UTP--glucose-1-phosphate uridylyltransferase (CELE_D1005.2), Caenorhabditis elegans [Q18910]

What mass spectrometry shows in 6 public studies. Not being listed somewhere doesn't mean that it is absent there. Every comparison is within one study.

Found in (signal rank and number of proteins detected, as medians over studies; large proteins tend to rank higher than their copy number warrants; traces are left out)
young adult: rank 2800 of 4900 (1 study)
whole animal: rank 2800 of 4300 (1 study)
whole organism: rank 3000 of 5100 (2 studies, 2900 to 3100)

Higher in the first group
insoluble protein aggregates from Caenorhabditis elegans; day 6 vs day 0, wild type: 4.5x (n=3)
whole wild-type Caenorhabditis elegans worms grown on E. coli; metformin (100 mM) vs untreated, in wild-type worms: 1.6x (n=3)

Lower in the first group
soluble fraction of lysate from non-synchronized hsp-17 deletion Caenorhabditis elegans heated at 37 °C; added Hsp17 vs no added chaperone: 1.7x (n=4)
young adult Caenorhabditis elegans worms; vhl-1(ok161) mutant vs wild type: 1.9x (n=3)